fft2 – ATP-dependent helicase fft2, Schizosaccharomyces pombe

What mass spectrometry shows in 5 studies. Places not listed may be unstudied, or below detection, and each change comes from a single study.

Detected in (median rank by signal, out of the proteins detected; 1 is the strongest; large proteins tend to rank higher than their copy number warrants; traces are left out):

  cultured cells; #1400 of 2400 (3 studies, 520 to 1600)

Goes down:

  phosphate starvation for 12 h vs phosphate-replete medium [culture medium of Schizosaccharomyces pombe cells grown in defined synthetic medium for 12 h]: 1.6x (n=3)

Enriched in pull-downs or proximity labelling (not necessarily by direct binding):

  Epe1-GFP pull-down vs untagged control [anti-GFP pull-downs from Schizosaccharomyces pombe cells]: 2.6x (n=3)